== TG 20:3_40:6 ==

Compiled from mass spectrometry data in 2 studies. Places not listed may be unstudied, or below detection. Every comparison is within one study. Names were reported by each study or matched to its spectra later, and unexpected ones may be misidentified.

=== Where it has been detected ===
  liver (Mus musculus): 1 study
  liver tumor (Mus musculus): 1 study

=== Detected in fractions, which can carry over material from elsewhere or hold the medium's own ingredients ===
  SH-SY5Y cells, endolysosomes (Homo sapiens): 1 study

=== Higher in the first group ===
  high fat diet vs control diet, both PBS injected [liver of adult male C57BL/6N mice]: 15-fold (n=4)
  tumor vs adjacent liver, high fat diet with diethylnitrosamine [hepatocellular carcinoma tumor tissue of adult male C57BL/6N mice vs liver of adult male C57BL/6N mice]: 3.9-fold (n=4)